== AGO3 (Protein argonaute-3) in Homo sapiens ==

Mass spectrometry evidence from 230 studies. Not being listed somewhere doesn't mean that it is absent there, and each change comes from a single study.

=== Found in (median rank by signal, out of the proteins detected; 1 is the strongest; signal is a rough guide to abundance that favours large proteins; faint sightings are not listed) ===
craniopharyngioma  #810 of 3600 (1 study)
D283 Med cells  #1300 of 9600 (1 study)
COR-L24 cells  #1600 of 8500 (1 study)
saliva  #580 of 1000 (1 study)
soleus muscle  #1600 of 5800 (1 study)
articular chondrocytes  #2100 of 7200 (1 study)
midbrain organoids  #2000 of 6300 (1 study)
appendix  #1200 of 2000 (1 study)
endometrium  #1700 of 4000 (1 study)
white matter  #2100 of 5200 (2 studies, 1700 to 2500)
skeletal muscle fibers  #1700 of 3200 (1 study)
OPM-2 cells  #2700 of 8100 (1 study)
BT-549 cells  #2700 of 7500 (1 study)
medulloblastoma tumor  #2900 of 8300 (1 study)
BJ-5ta cells  #2600 of 6400 (1 study)
cerebral organoids  #2800 of 7700 (2 studies, 950 to 4700)
thoracic aorta  #2700 of 6800 (1 study)
brain  #2500 of 5700 (2 studies, 2000 to 2900)
TT cells  #2900 of 8100 (1 study)
pancreatic cancer cells  #2600 of 6300 (1 study)
heart  #2100 of 4200 (1 study)
RCC4 cells  #2600 of 6300 (1 study)
blood neutrophils  #2100 of 4100 (2 studies, 1200 to 3100)
ovary  #2000 of 3600 (2 studies, 1500 to 2500)
HaCaT cells (Homo sapiens with Human alphaherpesvirus 1)  #2600 of 5800 (1 study)
SK-N-BE(2) cells  #2100 of 3800 (1 study)
naive T cells  #2500 of 5400 (1 study)
skin tumor  #2800 of 6500 (1 study)
left atrium  #2600 of 5300 (1 study)
frontal cortex  #2600 of 5300 (2 studies, 2200 to 3000)
HFFF2 cells  #2900 of 6700 (1 study)
temporal artery  #2300 of 4200 (1 study)
SU.86.86 cells  #3200 of 7900 (1 study)
ovarian tumor  #3100 of 7300 (3 studies, 2500 to 3800)
SUM159PT cells  #2900 of 6400 (1 study)
NCI-H660 cells  #3500 of 9500 (1 study)
colon  #2500 of 4600 (2 studies, 1300 to 3600)
skin fibroblasts  #3100 of 7300 (2 studies, 3000 to 3300)
Ramos cells  #3000 of 6600 (3 studies, 2900 to 3600)
lentoid bodies  #3500 of 8700 (1 study)
HEK293T cells  #3400 of 8100 (4 studies, 1700 to 5000)
leukemic stem/progenitor cells  #3300 of 7800 (1 study)
occipital artery  #2400 of 4200 (1 study)
coronary artery smooth muscle cells  #2400 of 4000 (1 study)
HFFF2 cells (Homo sapiens with Human betaherpesvirus 5)  #3200 of 6800 (1 study)
LM2 cells  #3300 of 7400 (1 study)
mobilized peripheral blood CD34+ cells  #3600 of 8300 (1 study)
breast tumor  #2800 of 4900 (3 studies, 2200 to 4100)
parietal cortex  #2400 of 3700 (1 study)
PC-3 cells  #3500 of 7500 (3 studies, 3300 to 4700)
right atrium  #2900 of 5200 (2 studies, 2500 to 3300)
K029A cells  #3300 of 6600 (1 study)
cortical organoids  #3000 of 5400 (2 studies, 2700 to 3300)
lung  #3800 of 8800 (3 studies, 1600 to 5300)
retinal pigment epithelium  #3400 of 7100 (1 study)
pancreatic islets  #3100 of 5800 (2 studies, 2700 to 3500)
KYSE-270 cells  #3700 of 8300 (1 study)
PANC-1 cells  #3600 of 7500 (2 studies, 2300 to 4800)
kidney  #3300 of 6400 (1 study)
dermal fibroblasts  #3200 of 5800 (2 studies, 3000 to 3300)
THP-1 macrophages  #3500 of 7100 (1 study)
LNCaP cells  #3700 of 7700 (2 studies, 3100 to 4300)
skeletal muscle  #2800 of 4400 (2 studies, 2600 to 3000)
THP-1 macrophages (Homo sapiens with Vaccinia virus)  #3600 of 7200 (1 study)
kidney tubular epithelial cells  #4100 of 9200 (1 study)
HFFF-TERT fibroblasts (Homo sapiens with human cytomegalovirus)  #3200 of 5800 (1 study)
medulloblastoma  #3800 of 7700 (2 studies, 2800 to 4700)
iPSC-derived retinal pigment epithelium  #3700 of 7600 (1 study)
BE(2)-C cells  #3700 of 7400 (1 study)
cultured breast cell line  #3600 of 6900 (1 study)
fibroblasts (Homo sapiens with human cytomegalovirus)  #3500 of 6600 (1 study)
colorectal tumor  #4300 of 10000 (1 study)
anterior lens capsule  #3200 of 5500 (1 study)
iPSC-derived neuronal cells  #3800 of 7600 (1 study)
pancreatic tumor  #4000 of 8200 (2 studies, 3000 to 5000)
skin  #3100 of 4700 (3 studies, 1700 to 3500)
oral squamous cell carcinoma  #3000 of 4600 (1 study)
organotypic epidermis  #3700 of 6700 (1 study)
VL-17A cells  #3500 of 6100 (1 study)
memory T cells  #3400 of 5500 (1 study)
induced neurons  #3800 of 7000 (2 studies, 2500 to 5100)
DAOY cells  #3500 of 5900 (2 studies, 2700 to 4400)
myocardium  #3600 of 6000 (1 study)
heart left ventricle  #3800 of 6800 (2 studies, 3100 to 4500)
endothelial colony forming cells  #4200 of 8300 (1 study)
cancer cell lines  #4000 of 7300 (1 study)
K562 cells  #4100 of 7700 (7 studies, 3600 to 5700)
adrenal gland  #3900 of 6900 (2 studies, 3800 to 4000)
iPSC-derived cardioids  #3200 of 4600 (1 study)
LP-1 cells  #4300 of 8100 (1 study)
Hs 578T cells  #3600 of 5800 (1 study)
hepatocytes  #3500 of 5200 (2 studies, 3400 to 3500)
MEG-01 cells  #4100 of 7300 (2 studies, 3600 to 4600)
liver  #3800 of 6100 (3 studies, 2600 to 5300)
iPSC-derived astrocytes (Homo sapiens with JC polyomavirus)  #4300 of 7600 (1 study)
pleura  #3700 of 5500 (1 study)
left ventricle  #3900 of 6100 (2 studies, 2900 to 4800)
Ishikawa cells  #4100 of 6800 (1 study)
LNCaP AI cells  #4100 of 6700 (1 study)
exocrine pancreas  #4200 of 6700 (1 study)
CD4+ T cells  #4400 of 7700 (2 studies, 3500 to 5400)
SNU-423 cells  #4100 of 6600 (1 study)
NCI-H1568 cells  #4300 of 7200 (1 study)
U2OS cells  #4600 of 8000 (4 studies, 4200 to 5700)
HCT116 cells  #4800 of 8700 (4 studies, 2900 to 5800)
Huh7 cells  #4700 of 8600 (2 studies, 2800 to 6600)
HFFF-TERT fibroblasts (Homo sapiens with Human betaherpesvirus 5)  #4300 of 7000 (2 studies)
peripheral blood leukemia cells  #3900 of 5600 (1 study)
iPSC-derived neural cells  #4700 of 8300 (1 study)
MDA-MB-468 cells  #4800 of 8800 (2 studies, 4600 to 5000)
synovial membrane  #4300 of 7000 (1 study)
Jurkat cells  #4400 of 7100 (4 studies, 3700 to 5200)
HT-29 cells  #5000 of 9400 (2 studies, 3700 to 6300)
H1299 cells  #4500 of 7500 (2 studies, 4300 to 4700)
iPSC-derived cardiomyocytes  #4800 of 8600 (2 studies, 3500 to 6100)
Hep3B2.1-7 cells  #4200 of 6600 (1 study)
Ewing sarcoma cells  #4400 of 7300 (1 study)
TEX cells  #4300 of 6800 (1 study)
fibroblasts  #4300 of 6800 (1 study)
SW480 cells  #4900 of 8800 (2 studies, 4000 to 5900)
cervical squamous cell carcinoma cells  #4200 of 6300 (1 study)
HMy2.C1R cells  #4700 of 7700 (1 study)
HaCaT cells  #4900 of 8400 (3 studies, 2500 to 5900)
SH-SY5Y cells  #4900 of 8400 (9 studies, middle half 4400 to 4900)
A2780 cells  #4600 of 7300 (1 study)
MD55A3 cells  #4700 of 7700 (1 study)
A673 cells  #4300 of 6300 (1 study)
LS180 cells  #5700 of 11000 (1 study)
A549 cells  #4800 of 7700 (4 studies, 2800 to 6300)
1321N1 cells  #5700 of 11000 (1 study)
MCF7 cells  #4700 of 7400 (2 studies, 3900 to 5500)
induced pluripotent stem cells  #4900 of 7900 (2 studies, 4800 to 4900)
metastatic pancreatic ductal adenocarcinoma tumor  #4600 of 7000 (1 study)
SW1463 cells  #5100 of 8600 (1 study)
prostate cancer cells  #5400 of 9600 (1 study)
lymphoma cell lines  #5300 of 9100 (1 study)
A549 cells (Homo sapiens with Influenza A virus)  #5200 of 8600 (1 study)
HEK293 cells  #5100 of 8200 (4 studies, 3100 to 7100)
KM12C cells  #4600 of 6800 (1 study)
A375 cells  #4700 of 7100 (4 studies, 3700 to 5600)
NALM-6 cells  #5100 of 8100 (1 study)
TIG-3 cells  #4600 of 6700 (1 study)
mesenchymal stem cells  #4900 of 7500 (1 study)
KCNR cells  #5300 of 8700 (1 study)
kidney tubulointerstitium  #4700 of 6800 (1 study)
urothelial cells (Homo sapiens with BK polyomavirus)  #4900 of 7500 (1 study)
OCI-Ly1 cells  #5100 of 7900 (1 study)
valve interstitial cells  #5000 of 7600 (1 study)
fibroblasts (Homo sapiens with Human betaherpesvirus 5)  #4700 of 6900 (1 study)
T-ALL cells  #5000 of 7500 (1 study)
HepG2 cells  #5100 of 7800 (3 studies, 3300 to 6000)
urothelial cells  #5000 of 7500 (1 study)
HT-1080 cells  #5300 of 8500 (2 studies, 4900 to 5700)
PSN1 cells  #5400 of 8900 (1 study)
DLD-1 cells  #5600 of 9300 (2 studies, 5400 to 5700)
GAMG cells  #5000 of 7400 (1 study)
SK-MEL-28 cells  #6100 of 11000 (1 study)
SNU-C5 cells (Homo sapiens with Escherichia coli)  #5600 of 9100 (1 study)
U-87 MG cells  #5300 of 7900 (2 studies, 4800 to 5800)
RC-K8 cells  #5400 of 7800 (1 study)
SNU-C5 cells  #5400 of 8000 (1 study)
iPSC-derived dopaminergic neurons  #5700 of 8800 (1 study)
Merkel cell carcinoma xenograft tumor (Homo sapiens with Mus musculus)  #6300 of 11000 (1 study)
ARPE-19 cells  #5600 of 8300 (1 study)
MDA-MB-231 cells  #6000 of 9300 (4 studies, 4000 to 6100)
MAST109 cells  #5800 of 8700 (1 study)
SEM cells  #5600 of 8100 (1 study)
prefrontal cortex  #5900 of 8500 (1 study)
foreskin fibroblasts  #6000 of 9000 (1 study)

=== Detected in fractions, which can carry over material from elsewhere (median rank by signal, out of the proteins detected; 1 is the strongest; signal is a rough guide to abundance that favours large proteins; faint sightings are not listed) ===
MDA-MB-231 cells, mitochondria  #500 of 2100 (1 study)
brain white matter, myelin  #1300 of 4600 (1 study)
engineered vascular tissue, ECM-enriched extract (guanidine)  #1800 of 7800 (1 study)
engineered vascular tissue, soluble extract  #2000 of 8100 (1 study)

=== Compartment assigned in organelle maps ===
high-density nucleosol, including ribosome  HCC827 cells, NCI-H322 cells, U251 cells
nucleus (UniProt gives cytoplasm and p-body)  NCI-H1975 cells, NCI-H2009 cells

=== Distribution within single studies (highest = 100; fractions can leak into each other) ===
HCC1187 cells 100, HCC70 cells 89, HCC1569 cells 76, BT-549 cells 70, down to LCC2 cells 46
MDA-MB-157 cells 100, SUM149PT cells 79, HCC1143 cells 72, HCC38 cells 71, down to T47D cells 51
TALL-104 cells 100, COG-LL-402h cells 85, COG-LL-394h cells 82, COG-LL-355h cells 80, down to PEER cells 48
COR-L24 cells 100, TT cells 43, SU.86.86 cells 32, KYSE-270 cells 22
fractions of HEK293T cells: microsomes 100, SEC61b-positive ER membrane vesicles 60, whole 52

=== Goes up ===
human acute myeloid leukaemia cells | TGS1 knockdown vs control shRNA | 1.5-fold (n=3)
10-week cortical organoids differentiated from human induced pluripotent stem cells vs human induced pluripotent stem cells (UCLiOO017-A-1 line) | cortical organoids (IDMA medium) vs undifferentiated iPSCs | 24-fold (n=3)
10-week cortical organoids differentiated from human induced pluripotent stem cells vs human induced pluripotent stem cells (UCLiOO017-A-1 line) | cortical organoids (BrainPhys medium) vs undifferentiated iPSCs | 5.5-fold (n=3)
frontal cortex tissue homogenates from human donors | cerebral amyloid angiopathy vs non-demented controls (Braak 0-3) | 1.5-fold (n=5)
human HT29 colorectal cancer cells | PHD2 and GSTP1 double knockout vs control | 1.6-fold (n=3)
human iPSC-derived cells carrying doxycycline-inducible NGN2, cultured feeder-free | day 7 of neuronal induction vs undifferentiated iPSCs | 2.1-fold (n=3)
human iPSC-derived cells carrying doxycycline-inducible NGN2, cultured feeder-free | day 14 of neuronal induction vs undifferentiated iPSCs | 2.1-fold (n=3)
human iPSC-derived cardiomyocytes | day 60 vs day 5 of maturation, cTnC D65A mutant | 1.7-fold (n=3)
human induced pluripotent stem cells differentiated into keratinocytes in culture | day 17 of differentiation vs day 0 | 1.5-fold (n=5)
human Ff-I01 iPSCs differentiated into hepatocyte-like cells in 2D culture | day 4 of differentiation vs day 0 iPSCs | 3.3-fold (n=2)
human Ff-I01 iPSCs differentiated into hepatocyte-like cells in 2D culture | day 9 of differentiation vs day 0 iPSCs | 1.9-fold (n=3)
human Ff-I01 iPSCs differentiated into hepatocyte-like cells in 2D culture | day 21 of differentiation vs day 0 iPSCs | 1.7-fold (n=3)
human K029A melanoma cells | chronic BRAF-inhibitor resistant vs parental, both DMSO-treated | 1.4-fold (n=3)
hSYN1::dTomato-positive cells FACS-sorted from telencephalic organoids grown from human H9 dual reporter stem cells | day 120 vs day 40 in hSYN1::dTomato+ neurons | 1.4-fold (n=3)
human PaTu-8902 pancreatic cancer cells | 5 uM brequinar (7 days) vs DMSO | 1.6-fold (n=3)
human ReNcell neural stem cells differentiated into neurons | day 8 vs day 0 of neuronal induction, 2D culture | 1.8-fold (n=2)
human ReNcell neural stem cells differentiated into neurons | day 18 vs day 0 of neuronal induction, 2D culture | 1.5-fold (n=2)
human ReNcell neural stem cells differentiated into neurons | day 3 vs day 0 of neuronal induction, 3D culture | 1.6-fold (n=2)
human ReNcell neural stem cells differentiated into neurons | day 8 vs day 0 of neuronal induction, 3D culture | 1.6-fold (n=2)
human SH-SY5Y neuroblastoma cells | differentiated vs undifferentiated, wild type | 1.7-fold (n=3)

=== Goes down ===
primary human brain astrocytes cultured from healthy cortical tissue | HIV-1 and SARS-CoV-2 co-infection vs mock | 1.3-fold (n=3)
primary B cells isolated from human peripheral blood and cultured | EBV infection (4 days) vs uninfected | 2-fold (n=3)
primary B cells isolated from human peripheral blood and cultured | EBV infection (7 days) vs uninfected | 1.8-fold (n=3)
primary B cells isolated from human peripheral blood and cultured | EBV infection (14 days) vs uninfected | 1.5-fold (n=3)
human HEK293T cells | chronic heat stress 39 °C for 4 days vs 37 °C, Hsp90β knockout | 2-fold (n=3)
human HL-60 acute myeloid leukemia cells | venetoclax-azacitidine resistant subline vs parental | 1.8-fold (n=4)
H9 human embryonic stem cells differentiating into induced neurons by NGN2 induction | day 2 vs day 0 of neuronal differentiation | 1.6-fold (n=2)
H9 human embryonic stem cells differentiating into induced neurons by NGN2 induction | day 4 vs day 0 of neuronal differentiation | 1.4-fold (n=2)
human induced pluripotent stem cells 201B7 vs human dermal fibroblasts HDF1388 in culture | iPSC 201B7 vs parental dermal fibroblasts | 3-fold (n=3)
human induced pluripotent stem cell-derived retinal pigment epithelium monolayers | 48 h after enzymatic dissociation vs undissociated monolayer | 1.4-fold (n=3)

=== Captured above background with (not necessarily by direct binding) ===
streptavidin pull-downs of biotinylated proteins from human cells with doxycycline-inducible TurboID fusions | RAF1 catalytic domain-TurboID vs GFP-TurboID, both amino acid starved for 30 min | 2.2-fold (n=3)
streptavidin pull-downs of biotinylated proteins from human HEK293T cells | C-terminal BirA-PAX3-FOXO1 proximity labelling vs BirA alone | 2.8-fold (n=4)
anti-HA pull-downs from human HEK293T cells | HA-NS1 (F103/M106, G184) pull-down vs untransfected control | 4.7-fold (n=4)
streptavidin pull-downs of APEX2-labelled proteins from doxycycline-induced human HEK293T cells expressing APEX2 fusion constructs | wild-type TTP-APEX2 pull-down vs GFP-APEX2 control | 3.4-fold (n=3)
anti-GFP pull-downs from human iPSC-derived neurons | wild-type FUS-eGFP pull-down vs untargeted control pull-down | quantified only in FUS WT (n=3)
anti-GFP pull-downs from human iPSC-derived neurons | P525L FUS-eGFP pull-down vs untargeted control pull-down | quantified only in FUS P525L (n=3)
streptavidin pull-downs of biotinylated proteins from human MRC-5/hTERT lung fibroblasts expressing TurboID fusions | TYK2-TurboID vs TurboID-GFP-NES, no IFN-α2 | 3-fold (n=3)
streptavidin pull-downs of APEX-biotinylated proteins from tetracycline-induced human U2OS cells under sodium arsenate stress | G3BP1-APEX vs NES-APEX pull-down, both with DMSO and arsenate stress | 2.1-fold (n=3)
streptavidin pull-downs of APEX-biotinylated proteins from tetracycline-induced human U2OS cells under sodium arsenate stress | G3BP1-APEX vs NES-APEX pull-down, both with QUMA-1 and arsenate stress | 2.5-fold (n=4)

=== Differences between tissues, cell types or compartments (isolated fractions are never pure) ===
laser-microdissected epithelial cells from human fallopian tube lesions and high-grade serous carcinoma | FOXJ1-positive vs FOXJ1-negative epithelium | 1.8-fold lower (n=25)
human HEK293T cells expressing cleavable epitope-tagged SEC61b | microsomes vs cell lysate | 1.9-fold higher (n=3)
Homo sapiens | liver sinusoidal endothelial cells vs hepatocytes | 5.4-fold lower (n=3)